**Homo sapiens CDC25B, M-phase inducer phosphatase 2 [P30305]**

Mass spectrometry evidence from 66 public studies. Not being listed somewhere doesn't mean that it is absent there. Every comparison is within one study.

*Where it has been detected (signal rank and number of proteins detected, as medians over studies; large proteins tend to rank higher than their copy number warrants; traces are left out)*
SUM159PT cells — #2500 of 6800 (2 studies, 1100 to 3900)
HaCaT cells — #2600 of 5800 (1 study)
BT-549 cells — #3700 of 7500 (1 study)
Ewing sarcoma cells — #3700 of 7300 (1 study)
PANC-1 cells — #4000 of 8400 (1 study)
HaCaT cells (Homo sapiens with Human alphaherpesvirus 1) — #3400 of 5800 (1 study)
A549-ACE2 cells (Homo sapiens with Severe acute respiratory syndrome-related coronavirus) — #3500 of 5700 (1 study)
OVCAR-8 cells — #4000 of 6600 (1 study)
A549 cells — #4300 of 7300 (3 studies, 4300 to 4700)
HT-1080 cells — #4700 of 8900 (1 study)
cancer cell lines — #4300 of 7300 (1 study)
HT-29 cells — #4600 of 8300 (2 studies, 3600 to 5600)
HFFF-TERT fibroblasts (Homo sapiens with Human betaherpesvirus 5) — #4100 of 6200 (1 study)
A549 cells (Homo sapiens with Simian adenovirus Y25 with Severe acute respiratory syndrome coronavirus 2) — #4200 of 6400 (1 study)
A375 cells — #4800 of 7900 (2 studies, 3700 to 5900)
Jurkat cells — #4900 of 7700 (1 study)
MEL202 R625G-DEG cells — #5100 of 7900 (1 study)
lymphoma cell lines — #5900 of 9100 (1 study)
HEK293 cells — #5800 of 8700 (1 study)
HCT116 cells — #6100 of 9000 (3 studies, 3600 to 6100)
PC-3 cells — #6100 of 9000 (1 study)
IMR-90 cells — #6200 of 8800 (1 study)
SK-MEL-28 cells — #6900 of 11000 (1 study)
Huh7 cells — #6900 of 11000 (1 study)
1321N1 cells — #6900 of 11000 (1 study)
LS180 cells — #7100 of 11000 (1 study)
MDA-MB-468 cells — #7100 of 11000 (1 study)

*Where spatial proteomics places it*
cytosol, including cytoskeleton — HCC827 cells, U251 cells

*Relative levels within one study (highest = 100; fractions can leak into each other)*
BT-549 cells 100, HCC1599 cells 85, HCC2157 cells 71, SUM185PE cells 69, down to MDA-MB-468 cells 49

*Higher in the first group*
DZNep vs vehicle, SARS-CoV-2 infected [human A549-ACE2 cells]: quantified only in SARS-CoV-2 DZNep (n=4)
BRG1 knockout after 8 months vs early time point [human HCT116 colorectal cancer cells]: 1.4x (n=2)
MLN4924 (2 µM, 6 h) vs DMSO [human HEK293T cells]: 3.5x (n=3)
MLN4924 (2 µM, 24 h) vs DMSO [human HEK293T cells]: 4.5x (n=3)
MG132 vs DMSO in cysteine-free medium [human HEK293T cells]: 2.7x (n=4)
MLN4924 vs DMSO in cysteine-free medium [human HEK293T cells]: 4.4x (n=4)
MG132 (from 2 h after infection) vs no MG132, in vaccinia virus infection at 12 h [human HFFF-TERT fibroblasts]: 2.1x (n=3)
6 h (S phase) vs 0 h after release from palbociclib arrest [human hTERT-RPE-1 cells synchronised with palbociclib]: 1.4x (n=2)
10 h (G2) vs 0 h after release from palbociclib arrest [human hTERT-RPE-1 cells synchronised with palbociclib]: 2.1x (n=2)
15 h (M/early G1) vs 0 h after release from palbociclib arrest [human hTERT-RPE-1 cells synchronised with palbociclib]: 3.7x (n=2)
DMAG-17 (3 days) vs untreated [proliferative early-passage human IMR90 lung fibroblasts]: 1.7x (n=3)
8 uM Bortezomib (4 h) vs untreated, proliferative cells [human IMR90 lung fibroblasts]: 2x (n=4)
8 uM Bortezomib (4 h) vs untreated, senescent cells [human IMR90 lung fibroblasts]: 2.2x (n=4)
day 1 vs day 0 of neuronal differentiation [H9 human embryonic stem cells differentiating into induced neurons by NGN2 induction]: 11x (n=2)
day 2 vs day 0 of neuronal differentiation [H9 human embryonic stem cells differentiating into induced neurons by NGN2 induction]: 7.7x (n=2)
day 4 vs day 0 of neuronal differentiation [H9 human embryonic stem cells differentiating into induced neurons by NGN2 induction]: 2x (n=2)
day 1 vs day 0 of doxycycline-induced NGN3 differentiation [human NGN3-inducible iPSC-derived neurons (NGN3m line) differentiated in culture]: quantified only in Day 1 (n=3)
100 nM carfilzomib (4 h) vs DMSO [human OPM2 multiple myeloma cells]: 1.5x (n=3)
500 nM brequinar (7 days) vs DMSO [human PaTu-8902 pancreatic cancer cells]: 1.4x (n=3)
5 uM brequinar (7 days) vs DMSO [human PaTu-8902 pancreatic cancer cells]: 1.5x (n=3)
palbociclib alone (enlarged) vs palbociclib plus Torin1 for 6 days [human RPE1 cells arrested in G1 with palbociclib]: 1.4x (n=3)
enlarged cells vs contact-inhibited cells, both in palbociclib for 6 days [human RPE1 cells arrested in G1 with palbociclib]: 1.5x (n=3)

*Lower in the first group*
6 Gy irradiation (48 h) vs untreated, in PBRM1 knockout cells [human 1BR3-hTERT immortalized fibroblasts]: 3.6x (n=2)
gefitinib (48 h) vs untreated, both with control siRNA [human A431 epidermoid carcinoma cells]: 1.5x (n=3)
gefitinib (48 h) vs untreated, both with BCL6 siRNA [human A431 epidermoid carcinoma cells]: 1.5x (n=3)
A. baumannii outer membrane vesicles (100 μg/ml, 3 h) vs PBS [human A549 lung epithelial cells]: 3.8x (n=5)
SARS-CoV-2 infection (24 h) vs uninfected [human A549-ACE2 cells]: 1.5x (n=2)
triciribine (6 h) vs DMSO (6 h) [human ALL-SIL T-cell acute lymphoblastic leukemia cells]: 1.7x (n=4)
covalent PIN1 inhibitor CL41 vs DMSO [cultured human cells]: 1.9x (n=2)
covalent PIN1 inhibitor CL71 vs DMSO [cultured human cells]: 1.7x (n=2)
embryoid body differentiation vs undifferentiated stem cells [embryoid bodies differentiated from human HS980 embryonic stem cells vs human HS980 embryonic stem cells]: 1.3x (n=3)
Sendai virus infection vs uninfected [subcellular fractions of human fibroblast cells]: 1.8x (n=3)
gefitinib-resistant HCC827/GR vs parental HCC827 [human HCC827 lung adenocarcinoma cells]: quantified only in HCC827 parental (n=3)
doxycycline-induced SPG7 E409Q vs uninduced (DMSO) [human HEK cells with inducible His-tagged SPG7]: 1.9x (n=5)
vaccinia virus 6 h vs 18 h mock [human HFFF-TERT fibroblasts]: 2x (n=3)
vaccinia virus 12 h vs 18 h mock [human HFFF-TERT fibroblasts]: 3.1x (n=3)
vaccinia virus 18 h vs 18 h mock [human HFFF-TERT fibroblasts]: 3.3x (n=3)
vaccinia virus vs mock, both with AraC for 6 h [human HFFF-TERT fibroblasts]: 2.1x (n=3)
PHD2 and GSTP1 double knockout vs control [human HT29 colorectal cancer cells]: 2.7x (n=3)
Inflachromene (5 days) vs untreated [proliferative early-passage human IMR90 lung fibroblasts]: quantified only in untreated (n=3)
serum starvation (0.01% FBS, 1 day) vs complete medium [proliferative early-passage human IMR90 lung fibroblasts]: quantified only in untreated (n=3)
hydrogen peroxide (2 h, lysed 24 h later) vs untreated [proliferative early-passage human IMR90 lung fibroblasts]: quantified only in untreated (n=3)
replicative senescence vs proliferative cells [human IMR90 lung fibroblasts]: quantified only in Proliferative (n=4)
day 12 vs day 0 of neuronal differentiation [H9 human embryonic stem cells differentiating into induced neurons by NGN2 induction]: 1.5x (n=2)
long-term estrogen-deprived (LTED) cells in their own estrogen-free medium vs parental cells in normal medium [human MCF7 breast cancer cells]: 1.6x (n=3)
tamoxifen-resistant (TAMR) cells with 4-hydroxytamoxifen vs parental cells in normal medium [human MCF7 breast cancer cells]: 1.8x (n=3)
palbociclib (7 days) vs DMSO, in serum-containing medium [human MDA-MB-231 breast cancer cells]: 3.3x (n=2)
palbociclib (7 days) vs DMSO, serum-free medium for the last 24 h [human MDA-MB-231 breast cancer cells]: 2.9x (n=3)
doxycycline-induced CDS2 knockout vs DMSO vehicle [human MP41 uveal melanoma cells expressing Cas9 with a doxycycline-inducible CDS2 sgRNA]: 1.5x (n=3)
IFN-γ (24 h) vs no IFN-γ, both with PTP4A1 siRNA [human NCI-H1944 lung adenocarcinoma cells]: 1.9x (n=3)
IFN-γ (48 h) vs no IFN-γ, both with PTP4A1 siRNA [human NCI-H1944 lung adenocarcinoma cells]: 1.9x (n=3)
compound T (48 h) vs DMSO [human NCI-H660 cells]: 2.2x (n=3)
doxycycline-induced CDS2 knockout vs DMSO vehicle [human OMM2.5 uveal melanoma cells expressing Cas9 with a doxycycline-inducible CDS2 sgRNA]: 2.5x (n=3)
PRLX-93936 (500 nM, 6 h) vs DMSO [human PANC-1 pancreatic cancer cells]: 1.7x (n=2)
PRLX-93936 (500 nM, 10 h) vs DMSO [human PANC-1 pancreatic cancer cells]: 2.4x (n=3)
RMC-7977 (24 h) vs DMSO [human PANC-1 pancreatic cancer cells]: 2.3x (n=3)
RMC-7977 (168 h) vs DMSO [human PANC-1 pancreatic cancer cells]: 3x (n=3)
5 uM brequinar (24 h) vs DMSO [human PaTu-8902 pancreatic cancer cells]: 1.6x (n=3)
500 nM brequinar (24 h) vs DMSO [human PaTu-8988T pancreatic cancer cells]: 1.5x (n=3)
5 uM brequinar (24 h) vs DMSO [human PaTu-8988T pancreatic cancer cells]: 1.8x (n=3)
compound T (48 h) vs DMSO [human PC3 cells]: quantified only in PC3 DMSO (n=3)
β-boswellic acid (50 µM, 48 h) vs untreated [human PC-3 prostate cancer cells]: 3x (n=3)
hypoxia vs normoxia, both at pH 7.4 [human SW1222 colorectal cancer cells]: 2.2x (n=3)
chronic vs acute stimulation at day 6 [in vitro stimulated primary human T cells]: 4x (n=3)
chronic vs acute stimulation at day 8 [in vitro stimulated primary human T cells]: 7.6x (n=3)

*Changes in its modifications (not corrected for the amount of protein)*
S151 phosphorylation (P30305): vvDD-IL2 vaccinia virus infection vs mock [human PANC-1 pancreatic carcinoma cells]: 2.3x lower (n=4)
S160 phosphorylation (P30305): vvDD-IL2 vaccinia virus infection vs mock [human PANC-1 pancreatic carcinoma cells]: 3.9x lower (n=4)
S160 phosphorylation (P30305): copanlisib plus subasumstat (24 h) vs vehicle control (24 h) [human pancreatic ductal adenocarcinoma cells]: 2.4x lower (n=3)
S160 phosphorylation (P30305): LB-100 (4 µM, 12 h) vs untreated [human SW-480 colorectal adenocarcinoma cells]: quantified only in LB-100 (n=4)
S178 phosphorylation (P30305): vvDD-IL2 vaccinia virus infection vs mock [human PANC-1 pancreatic carcinoma cells]: 2.4x lower (n=4)
S178 phosphorylation (P30305): copanlisib (24 h) vs vehicle control (24 h) [human pancreatic ductal adenocarcinoma cells]: 3x lower (n=3)
S178 phosphorylation (P30305): copanlisib plus subasumstat (24 h) vs vehicle control (24 h) [human pancreatic ductal adenocarcinoma cells]: 2.9x lower (n=3)
S230 phosphorylation (P30305): copanlisib plus subasumstat (24 h) vs vehicle control (24 h) [human pancreatic ductal adenocarcinoma cells]: 2x lower (n=3)
S238 phosphorylation (P30305): 30 min anti-IgM stimulation vs unstimulated, both with DMSO solvent [human BL-2 Burkitt lymphoma cells]: 1.4x lower (n=2)
S249 phosphorylation (P30305): 30 min anti-IgM stimulation vs unstimulated, both with DMSO solvent [human BL-2 Burkitt lymphoma cells]: 1.4x higher (n=2)
S249 phosphorylation (P30305): 10% serum (10 min) vs untreated [human BT-474 cells]: 2x higher (n=4)
S249 phosphorylation (P30305): 10% serum (10 min) vs untreated [human cardiac myocytes (HCM) in culture]: 3.4x higher (n=4)
S249 phosphorylation (P30305): 10% serum (10 min) vs untreated [human DLD-1 cells]: 3.7x higher (n=4)
S249 phosphorylation (P30305): MRTX1257 (24 h) vs DMSO [human NCI-H358 lung cancer cells]: 1.9x lower (n=4)
S321 phosphorylation (P30305): 30 min anti-IgM stimulation vs unstimulated, both with DMSO solvent [human BL-2 Burkitt lymphoma cells]: 1.8x lower (n=2)
S321 phosphorylation (P30305): 10% serum (10 min) vs untreated [human BT-474 cells]: 6x lower (n=4)
S323 phosphorylation (P30305): Salmonella infection (30 min) vs uninfected [human HCT116 cells]: 2.1x lower (n=3)
S323 phosphorylation (P30305): Salmonella infection (2 h) vs uninfected [human HCT116 cells]: 2x lower (n=3)
S323 phosphorylation (P30305): 10% serum (10 min) vs untreated [human ML-1 cells]: 3.3x lower (n=4)
S323 phosphorylation (P30305): LB-100 (4 µM, 12 h) vs untreated [human SW-480 colorectal adenocarcinoma cells]: 1.7x higher (n=4)
S353 phosphorylation (P30305): 10% serum (10 min) vs untreated [human BT-474 cells]: 2x higher (n=4)
S353 phosphorylation (P30305): 10% serum (10 min) vs untreated [human DLD-1 cells]: 2.5x higher (n=4)
S353 phosphorylation (P30305): MRTX1257 (24 h) vs DMSO [human NCI-H358 lung cancer cells]: 1.7x lower (n=4)
S353 phosphorylation (P30305): Salmonella infection (30 min) vs uninfected [human HCT116 cells]: 2.1x lower (n=3)
S353 phosphorylation (P30305): Salmonella infection (2 h) vs uninfected [human HCT116 cells]: 2.5x lower (n=3)
S353 phosphorylation (P30305): vvDD-IL2 vaccinia virus infection vs mock [human PANC-1 pancreatic carcinoma cells]: 1.5x lower (n=4)
S353 phosphorylation (P30305): copanlisib plus subasumstat (24 h) vs vehicle control (24 h) [human pancreatic ductal adenocarcinoma cells]: 1.6x lower (n=3)
S353 phosphorylation (P30305): okadaic acid vs untreated [human retinal pigment epithelial cells]: 1.9x lower (n=3)
S353 phosphorylation (P30305): DYRK1A(WT)-SFB overexpression vs parental [human RPE-1 retinal pigment epithelial cells]: 3.7x lower (n=4)
S353 phosphorylation (P30305): kinase-dead DYRK1A(K188R)-SFB vs wild-type DYRK1A-SFB overexpression [human RPE-1 retinal pigment epithelial cells]: 3.3x higher (n=4)
S353 phosphorylation (P30305): 10 µM ALGERNON (72 h) vs untreated [human U251 glioblastoma cells]: 1.6x higher (n=4)
S353 phosphorylation (P30305): DYRK1A knockdown (doxycycline 72 h) vs same cells without doxycycline [human U251 glioblastoma cells carrying doxycycline-inducible shRNA]: 1.9x higher (n=4)
S375 phosphorylation (P30305): activation for 6 h vs unstimulated [human Jurkat T cells]: 2x lower (n=3)
S375 phosphorylation (P30305): MRTX1257 (24 h) vs DMSO [human MIA PaCa-2 pancreatic cancer cells]: 1.4x lower (n=4)
S375 phosphorylation (P30305): LB-100 (4 µM, 12 h) vs untreated [human SW-480 colorectal adenocarcinoma cells]: 1.6x higher (n=4)
S375 phosphorylation (P30305): 10 µM ALGERNON (72 h) vs untreated [human U251 glioblastoma cells]: 1.7x higher (n=4)
S50 phosphorylation (P30305): 10% serum (10 min) vs untreated [human MIA PaCa-2 cells]: 12x lower (n=4)
S89 phosphorylation (P30305): 30 min anti-IgM stimulation vs unstimulated, both with DMSO solvent [human BL-2 Burkitt lymphoma cells]: 1.7x lower (n=2)
S89 phosphorylation (P30305): 10% serum (10 min) vs untreated [human BT-474 cells]: 1.7x lower (n=4)
S89 phosphorylation (P30305): Salmonella infection (30 min) vs uninfected [human HCT116 cells]: 2.5x lower (n=3)
S89 phosphorylation (P30305): Salmonella infection (2 h) vs uninfected [human HCT116 cells]: 2x lower (n=3)
T344 phosphorylation (P30305): vvDD-IL2 vaccinia virus infection vs mock [human PANC-1 pancreatic carcinoma cells]: 1.9x lower (n=4)
T355 phosphorylation (P30305): DYRK1B-SFB overexpression (doxycycline, 36 h) vs DYRK1B control line [human RPE1 epithelial cells]: 1.7x lower (n=2)
Y442 and/or Y444 and/or Y446 phosphorylation (P30305): kinase-dead DYRK1A(K188R)-SFB vs wild-type DYRK1A-SFB overexpression [human RPE-1 retinal pigment epithelial cells]: 1.5x higher (n=4)